**Proteome changes in day-12 adult Caenorhabditis elegans after tif-1A RNAi (rows 1–242 of 728)**

Adult C. elegans fed bacteria expressing tif-1A dsRNA were compared with worms fed an empty-vector control, both at adult day 12. TIF-1A (C36E8.1) is a transcription initiation factor for RNA polymerase I, which makes ribosomal RNA. Knocking it down lowers rRNA synthesis and extends lifespan in this system.

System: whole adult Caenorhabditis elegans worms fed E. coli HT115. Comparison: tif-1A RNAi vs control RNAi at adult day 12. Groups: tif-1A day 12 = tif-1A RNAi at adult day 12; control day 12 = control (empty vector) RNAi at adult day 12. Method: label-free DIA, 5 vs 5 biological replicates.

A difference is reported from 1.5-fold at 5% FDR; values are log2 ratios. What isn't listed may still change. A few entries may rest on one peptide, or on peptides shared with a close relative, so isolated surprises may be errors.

Of 5095 proteins tested, 331 were higher and 397 lower in “tif-1A day 12” than in “control day 12”.

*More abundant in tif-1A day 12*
  gst-24, Glutathione S-Transferase [Q93694] | +4.7
  lips-11, LIPaSe related [O17375] | +4.4
  dxbp-1, Downstream of XBP-1 [Q9XWF2] | +3.4
  numr-2, NUclear localized Metal Responsive [Q19209] | +3.4
  CELE_Y48G1A.4, Nucleolar protein 14 [Q9N3Q9] | +3.4
  hpo-32, Remorin_C domain-containing protein [P91017] | +3.0
  ogt-1, UDP-N-acetylglucosamine--peptide N-acetylglucosaminyltransferase [O18158] | +3.0
  CELE_M01G12.9, Decapping nuclease [O62317] | +2.7
  C55A6.4, DeHydrogenases, Short chain [P90779] | +2.7
  srx-118, Serpentine Receptor, class X [O18106] | +2.6
  Y105C5B.9, Phytanoyl-CoA dioxygenase domain-containing protein 1 homolog [Q9NAM7] | +2.2
  aqp-11, AQuaPorin or aquaglyceroporin related [O46024] | +2.1
  CELE_ZK1055.6, Protein F37C4.5 [H2KZM0] | +2.0
  apc-17, Anaphase Promoting Complex see also mat [Q17883] | +1.9
  pqn-60, Prion-like-(Q/N-rich)-domain-bearing protein [O16948] | +1.9
  hyl-2, Ceramide synthase hyl-2 [Q7Z139] | +1.8
  CELE_R07E5.7, Uncharacterized protein [Q21821] | +1.8
  sqt-1, Cuticle collagen sqt-1 [P12114] | +1.8
  C28C12.4, SXP/RAL-2 family protein Ani s 5-like cation-binding domain-containing protein [Q18280] | +1.8
  cyp-14a5, CYtochrome P450 family [Q27531] | +1.8
  btb-9, BTB (Broad/complex/Tramtrack/Bric a brac) domain protein [O16746] | +1.7
  C38D4.4, HTH OST-type domain-containing protein [Q18509] | +1.7
  CELE_ZK669.2, Gamma-interferon-inducible lysosomal thiol reductase [Q23569] | +1.7
  asp-1, Aspartic protease 1 [G5EEI4] | +1.7
  ssp-9, Sperm-specific class P protein 9/11 [Q23058] | +1.6
  stip-1, Septin and tuftelin-interacting protein 1 homolog [Q17784] | +1.6
  ddo-3, D-aspartate oxidase 3 [O01739] | +1.6
  irg-1, Protein irg-1 [O16327] | +1.5
  CELE_F25E5.8, S39A8 protein [H2KYV5] | +1.5
  CELE_Y75B8A.3, Carboxylesterase type B domain-containing protein [Q9XW75] | +1.5
  algn-12, Dol-P-Man:Man(7)GlcNAc(2)-PP-Dol alpha-1,6-mannosyltransferase [Q23361] | +1.5
  CELE_Y66D12A.9, Proteasome activator complex subunit 3 [Q95PZ7] | +1.5
  baf-1, Barrier-to-autointegration factor 1 [Q03565] | +1.5
  best-13, Bestrophin homolog 13 [O45435] | +1.5
  CELE_ZK1055.7, Protein F37C4.5 [O76449] | +1.5
  clp-4, Calpain clp-4 [Q8IAA9] | +1.4
  CELE_ZK418.5, BOS complex subunit TMEM147 [Q23483] | +1.4
  epg-6, Ectopic P granules protein 6 [Q86MP3] | +1.4
  CELE_T21H3.1, Fungal lipase-type domain-containing protein [H2KZV5] | +1.4
  C52B11.5, NF-kappa-B inhibitor-interacting Ras-like protein 1 [Q18773] | +1.4
  fndc-1, FUN14 domain-containing protein fndc-1 [Q22252] | +1.4
  CELE_ZK105.1, T20D4.11-like domain-containing protein [Q965Z4] | +1.4
  mthf-1, Probable methylenetetrahydrofolate reductase (NADPH) [Q17693] | +1.3
  C29F7.1, CHK kinase-like domain-containing protein [O17620] | +1.3
  knl-1, Outer kinetochore KNL1 complex subunit knl-1 [P34278] | +1.3
  CELE_Y48G8AL.13, TLC domain-containing protein [Q9BL09] | +1.3
  aak-1, 5'-AMP-activated protein kinase catalytic subunit alpha-1 [P45894] | +1.3
  pqn-31, Prion-like-(Q/N-rich)-domain-bearing protein [H2KY72] | +1.3
  ZK1320.2, Uncharacterized protein ZK1320.2 [Q09364] | +1.3
  sumv-2, Protein sumv-2 [Q22992] | +1.3
  pgp-1, Multidrug resistance protein pgp-1 [P34712] | +1.3
  C36C5.5, T20D4.11-like domain-containing protein [O16405] | +1.3
  ech-7, Enoyl-CoA Hydratase [Q9NEZ8] | +1.3
  acs-2, Fatty Acid CoA Synthetase family [O18693] | +1.3
  CELE_Y38A10A.7, N-alpha-acetyltransferase 40 [Q95X11] | +1.2
  CELE_T04A11.2, Phenazine biosynthesis-like domain-containing protein [G5ECB5] | +1.2
  ttr-23, TransThyretin-Related family domain [Q22643] | +1.2
  C04F12.5, Activin_recp domain-containing protein [Q9XVE8] | +1.2
  gcc-2, GRIP and coiled-coil domain-containing protein 2 [P34562] | +1.2
  clec-65, C-type LECtin [O45443] | +1.2
  pho-14, Intestinal acid PHOsphatase [O17373] | +1.2
  dpf-2, Dipeptidyl peptidase family member 2 [Q18253] | +1.2
  CELE_Y41C4A.11, LITAF domain-containing protein [Q9XWU3] | +1.2
  CELE_Y37D8A.3, Abnormal cell migration protein 18-like fibronectin type I domain-containing protein [Q9XWV1] | +1.2
  asp-17, Aspartic protease 17 [Q8MYN5] | +1.2
  CELE_Y44A6D.2, Antitoxin [Q9XXE2] | +1.2
  ufl-1, E3 UFM1-protein ligase 1 homolog [Q17750] | +1.2
  npp-2, Nuclear Pore complex Protein [Q22078] | +1.2
  asp-13, ASpartyl Protease [Q22972] | +1.2
  nhr-129, Nuclear Hormone Receptor family [A5JYV4] | +1.2
  clec-190, C-type LECtin [Q9NAP0] | +1.1
  CELE_Y45G5AM.3, FBA_2 domain-containing protein [Q9GUI8] | +1.1
  CELE_Y50D4B.4, PAW domain-containing protein [A0A0K3ASH9] | +1.1
  CELE_F17E9.4, TransThyretin-Related family domain [O61522] | +1.1
  pinn-4, ParvulIN of Nematode [Q9NAF9] | +1.1
  ugt-29, UDP-GlucuronosylTransferase [H2L0C9] | +1.1
  CELE_F57G8.7, Conserved domain protein [Q9XU92] | +1.1
  F10D7.3, Uncharacterized monothiol glutaredoxin F10D7.3 [Q19297] | +1.1
  ttr-42, TransThyretin-Related family domain [A2V8C3] | +1.1
  znfx-1, NFX1-type zinc finger-containing protein 1 homolog [E9P860] | +1.1
  msp-10/msp-19/msp-32/…, Major sperm protein 10/36/56/76 [P05634] | +1.1
  aagr-1, Acid Alpha Glucosidase Relate [Q19004] | +1.1
  fard-1, Fatty Acyl-CoA ReDuctase [Q9TZL9] | +1.1
  gst-15, Glutathione S-Transferase [Q93697] | +1.1
  nas-37, Zinc metalloproteinase nas-37 [Q93243] | +1.1
  F23B12.7, Uncharacterized protein F23B12.7 [Q19753] | +1.1
  acl-7, ACyLtransferase-like [G5EFP8] | +1.1
  clec-63, C-type LECtin [O45444] | +1.1
  asp-2, ASpartyl Protease [Q86NE0] | +1.1
  CELE_ZK596.1, SXP/RAL-2 family protein Ani s 5-like cation-binding domain-containing protein [Q23545] | +1.1
  CELE_F54F7.2, ZP domain-containing protein [Q20789] | +1.1
  iff-1, Eukaryotic translation initiation factor 5A-1 [P34563] | +1.0
  gad-3, Probable aldehyde oxidase gad-3 [Q960A1] | +1.0
  CELE_Y49G5A.1, BPTI/Kunitz inhibitor domain-containing protein [Q9UAZ2] | +1.0
  sdz-27, SKN-1 Dependent Zygotic transcript [Q93932] | +1.0
  CELE_F35D11.4, CYTH domain-containing protein [Q20034] | +1.0
  CELE_Y52B11A.4, GTP-binding protein GEM [Q9U254] | +1.0
  CELE_Y37H2A.14, Transmembrane protein [A5PEY0] | +1.0
  CELE_F37H8.3, HAD family phosphatase [O17860] | +1.0
  C17H12.11, UPF0506 domain-containing protein [O45082] | +1.0
  cyp-13A5, Putative cytochrome P450 CYP13A5 [Q27514] | +1.0
  K07E1.1, Probable inactive acireductone dioxygenase 2 [Q09407] | +1.0
  rpoa-2, DNA-directed RNA polymerase I subunit RPA2 homolog [Q27493] | +1.0

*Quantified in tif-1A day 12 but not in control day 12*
  CELE_D2096.13, TransThyretin-Related family domain [Q0MQ67] | 5/5 replicates
  msd-2, Major Sperm protein Domain containing [G5EEJ7] | 5/5 replicates
  C48B4.6, Uncharacterized protein C48B4.6 [P34360] | 5/5 replicates
  CELE_D1007.8, Nucleic acid-binding, OB-fold protein [Q9TXQ8] | 4/5 replicates
  CELE_Y38E10A.17, DUF3945 domain-containing protein [Q9NAJ4] | 4/5 replicates
  ptc-3, Protein patched homolog 3 [H2L0G5] | 4/5 replicates
  clec-85, C-type LECtin [Q95XX2] | 5/5 replicates
  rsf-1, Ras association domain-containing protein 1 homolog [Q22744] | 5/5 replicates
  cubn-1, Cubilin homolog [Q20911] | 5/5 replicates
  tag-124, Probable tRNA pseudouridine synthase tag-124 [Q09524] | 5/5 replicates
  CELE_Y48G8AL.15, nucleoside-diphosphate kinase [Q7KX00] | 5/5 replicates
  CELE_ZK1193.3, Uncharacterized protein [Q23410] | 4/5 replicates
  tag-232, Phosphofurin acidic cluster sorting protein 2 [Q95QA3] | 4/5 replicates
  dnc-5, DyNactin Complex component [Q9N4I1] | 5/5 replicates
  nekl-3, Serine/threonine-protein kinase nekl-3 [G5EFM9] | 4/5 replicates
  syp-3, Synaptonemal complex protein 3 [O62238] | 4/5 replicates
  C39B5.5, Cystatin [C2BR91] | 5/5 replicates
  clec-52, C-type LECtin [Q17452] | 5/5 replicates
  mtre-1, Uncharacterized protein mtre-1 [Q09347] | 4/5 replicates
  CELE_F55G1.6, RING-CH-type domain-containing protein [Q20846] | 5/5 replicates
  CELE_D2063.1, alcohol dehydrogenase [Q9UAT1] | 5/5 replicates
  dod-17, Downstream Of DAF-16 (Regulated by DAF-16) [O45667] | 4/5 replicates
  spp-17, SaPosin-like Protein family [Q8WSN3] | 4/5 replicates
  sqt-3, Cuticle collagen 1 [P08124] | 4/5 replicates
  col-71, Cuticle collagen 71 [Q9N4U2] | 5/5 replicates
  ceh-92, C. Elegans Homeobox [Q95Q08] | 5/5 replicates
  CELE_F17C11.4, OB domain-containing protein [N1NVB6] | 4/5 replicates
  ndx-2, Putative nudix hydrolase 2 [O61902] | 5/5 replicates
  clec-265, C-type LECtin [Q21471] | 4/5 replicates
  try-8, TRYpsin-like protease [O76654] | 4/5 replicates
  sir-2.2, NAD-dependent protein deacylase sir-2.2 [Q20480] | 5/5 replicates
  CELE_W03D8.8, BAAT/acyl-CoA thioester hydrolase protein [O45003] | 5/5 replicates
  mes-3, Polycomb protein mes-3 [Q10665] | 4/5 replicates
  CELE_Y71F9AR.4, BON domain-containing protein [A4UZ35] | 4/5 replicates
  CELE_ZK354.2, Protein kinase domain-containing protein [H2KZZ9] | 5/5 replicates
  gln-2, Probable glutamine synthetase [P34497] | 5/5 replicates

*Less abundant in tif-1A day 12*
  CELE_Y52B11A.10, MI domain-containing protein [Q9U255] | -4.2
  vit-3, Vitellogenin-3 [Q9N4J2] | -3.4
  lon-8, Protein lon-8 [G5EGH7] | -3.4
  CELE_K09H9.5, T20D4.11-like domain-containing protein [Q8IA63] | -3.3
  CELE_T26E3.4, RWD domain-containing protein [O18131] | -3.1
  sas-7, Spindle assembly abnormal protein 7 [G5EBL8] | -2.8
  mesp-1, MEiotic SPindle [Q18282] | -2.8
  ipla-5, Intracelllar PhosphoLipase A family [Q9N5L3] | -2.7
  ssq-4, Sperm-Specific family, class Q [Q23062] | -2.7
  irg-7, Protein irg-7 [A0A131MBU3] | -2.6
  nol-6, NucleOLar protein [Q95XY4] | -2.6
  ins-19, INSulin related [Q71UE4] | -2.5
  tag-340, START domain-containing protein [Q19819] | -2.5
  fcp-1, RNA polymerase II subunit A C-terminal domain phosphatase [Q95QG8] | -2.3
  lmn-1, Lamin-1 [Q21443] | -2.3
  swt-3, Sugar transporter SWEET [Q17757] | -2.2
  C54E4.5, Inositol oxygenase [Q65CM5] | -2.2
  thn-2, THaumatiN family [Q19876] | -2.1
  C30G12.2, DeHydrogenases, Short chain [Q09486] | -2.1
  dhs-26, DeHydrogenases, Short chain [Q23612] | -2.0
  vit-4, Vitellogenin-4 [P18947] | -2.0
  CELE_F07B7.2, Retrotransposon protein [G5ECF6] | -2.0
  pud-3, 5C820 [G5EEV5] | -1.9
  CELE_W03F9.10, PSP proline-rich domain-containing protein [O16997] | -1.9
  nas-20, Zinc metalloproteinase nas-20 [Q22396] | -1.9
  CELE_D1054.8, DeHydrogenases, Short chain [Q18946] | -1.9
  CELE_ZK228.4, N-acetyltransferase domain-containing protein [A5Z2W6] | -1.9
  ech-1.1, Enoyl-CoA Hydratase [O17612] | -1.9
  alkb-8, ALKylated DNA repair protein AlkB homolog [Q9U3P9] | -1.8
  clec-62, C-type LECtin [O45440] | -1.8
  CELE_F20G2.1, DeHydrogenases, Short chain [Q93544] | -1.8
  CELE_W09C5.1, Ribosome biogenesis protein NSA2 homolog [G5EFH0] | -1.8
  CELE_F35B12.9, Uncharacterized protein [Q8I4J8] | -1.7
  CELE_T06E4.8, Intrinsically Disordered Protein, class C [Q22262] | -1.7
  wht-3, WHiTe (Drosophila) related ABC transporter [A0A131MBH6] | -1.7
  CELE_K01D12.15, DNA-binding protein [G5EF90] | -1.7
  tor-2, TORsin related [Q9XXG5] | -1.7
  ZC434.4, Ribosomal RNA-processing protein 7 homolog [Q23314] | -1.7
  hrg-2, Cadmium-inducible lysosomal protein CDR-5 [G5EGC7] | -1.7
  col-93, COLlagen [Q9U348] | -1.6
  pho-11, Putative acid phosphatase 11 [Q09451] | -1.6
  phf-10, PHd Finger family [Q2A949] | -1.6
  vit-5, Vitellogenin-5 [P06125] | -1.6
  C25G4.2, Esterase C25G4.2 [Q18169] | -1.6
  cyp-34a9, CYtochrome P450 family [H2KY68] | -1.6
  mutd-1, Biogenesis of lysosome-related organelles complex 1 subunit 5 [Q18446] | -1.6
  C05C8.2, KRR1 small subunit processome component [O16311] | -1.6
  CELE_Y69A2AR.3, NADH dehydrogenase [ubiquinone] flavoprotein 3, mitochondrial [Q95XG6] | -1.6
  oma-1, CCCH-type zinc finger protein oma-1 [G5EC86] | -1.6
  arrd-7, ARRestin Domain protein [Q9XXI4] | -1.5
  pnk-4, PaNtothenate Kinase [Q18580] | -1.5
  CELE_F16C3.2, DUF19 domain-containing protein [Q9U3I9] | -1.5
  ify-1, Securin-like protein [Q18235] | -1.5
  CELE_Y39B6A.1, Histidine-rich glycoprotein-like [Q9NES7] | -1.5
  CELE_F25D1.5, DeHydrogenases, Short chain [Q19774] | -1.5
  CELE_Y40B1B.7, Coiled-coil domain-containing protein 86 [Q9XWP4] | -1.5
  dod-24, Downstream Of DAF-16 (Regulated by DAF-16) [Q9XUH3] | -1.4
  CELE_F35C11.5, Phospholipase A2 [Q20022] | -1.4
  gna-2, Glucosamine phosphate N-Acetyl transferase [G5EC27] | -1.4
  C06E4.3, DeHydrogenases, Short chain [Q17726] | -1.4
  npa-1, Nematode Polyprotein Allergen related [G5EF32] | -1.4
  cdr-7, CaDmium Responsive [G5EBH4] | -1.4
  vit-1, Vitellogenin-1 [P55155] | -1.4
  egg-4/egg-5, Inactive protein-tyrosine phosphatase egg-4 [O01767] | -1.4
  gcy-23, Receptor-type guanylate cyclase gcy-23 [G5EEE9] | -1.4
  pie-1, Pharynx and intestine in excess protein 1 [Q94131] | -1.4
  rps-20, Ribosomal Protein, Small subunit [Q8WQA8] | -1.3
  CELE_F56A8.5, F-box domain-containing protein [O45576] | -1.3
  cdc-26, Anaphase-promoting complex subunit CDC26 [G4RT11] | -1.3
  mtm-5, Myotubularin-related protein 5 [Q9TXP3] | -1.3
  rpl-11.1, Large ribosomal subunit protein uL5A [Q94300] | -1.3
  hil-3, Histone H1.3 [Q19743] | -1.3
  asd-1, RNA-binding protein ASD-1 [G5EEW7] | -1.3
  thn-1, THaumatiN family [Q19874] | -1.3
  CELE_D2030.3, Fanconi anemia group I protein [P90790] | -1.3
  mrpl-34, Mitochondrial Ribosomal Protein, Large [O02220] | -1.3
  vit-6, Vitellogenin-6 [P18948] | -1.3
  hda-2, Putative histone deacetylase 2 [Q09440] | -1.3
  puf-12, Pumilio domain-containing protein 12 [Q09622] | -1.3
  unc-18, Acetylcholine regulator unc-18 [P34815] | -1.3
  C01G6.3, Lipoprotein [Q17572] | -1.2
  E02H1.1, Probable dimethyladenosine transferase [Q09522] | -1.2
  tyms-1, Thymidylate synthase [Q9N588] | -1.2
  Y17G7B.18, Probable RNA methyltransferase Y17G7B.18 [Q9U2R0] | -1.2
  asp-4, Aspartic protease 4 [Q21966] | -1.2
  hphd-1, Hydroxyacid-oxoacid transhydrogenase, mitochondrial [Q9U2M4] | -1.2
  CELE_F53F4.11, Ribosomal L1 domain-containing protein [Q20720] | -1.2
  nol-16, Nucleolar protein 16 [Q94402] | -1.2
  nlp-31/nlp-30/nlp-29/…, Neuropeptide-like protein 31 [O44662] | -1.2
  CELE_Y69A2AR.21, Coiled-coil domain-containing protein 12 [Q95XJ1] | -1.2
  C24H12.4, RNA helicase [O17157] | -1.2
  CELE_E01G4.6, CPG4 domain-containing protein [G5EDV0] | -1.2
  cca-1, Calcium Channel, Alpha subunit [A0A0K3ASP4] | -1.2
  CELE_Y105C5B.15, Purple acid phosphatase [A0A078BQP7] | -1.2
  cpr-5, Cathepsin B-like cysteine proteinase 5 [P43509] | -1.2
  fmo-1, Dimethylaniline monooxygenase [G5EDP6] | -1.2
  haf-6, HAlF transporter (PGP related) [Q9BL17] | -1.2
  vit-2, Vitellogenin-2 [P05690] | -1.2
  rps-28, Small ribosomal subunit protein eS28 [Q95Y04] | -1.2
  CELE_F42C5.9, PH domain-containing protein [Q20329] | -1.2
  CELE_T04G9.7, DUF148 domain-containing protein [Q9TXQ6] | -1.2
  CELE_T09B4.5, Uncharacterized protein [O02155] | -1.2
  ttr-50, TransThyretin-Related family domain [G5EE48] | -1.2

Ribosomal proteins are shifted slightly lower overall, fitting reduced ribosome production. The yolk proteins VIT-3 and VIT-4 are lower, while the glutathione S-transferase GST-24 and the lipase LIPS-11 rise strongly. Part of this difference resembles the difference between younger and older control worms, which fits a slower pace of aging but makes it hard to separate direct effects from a shift in age-related state.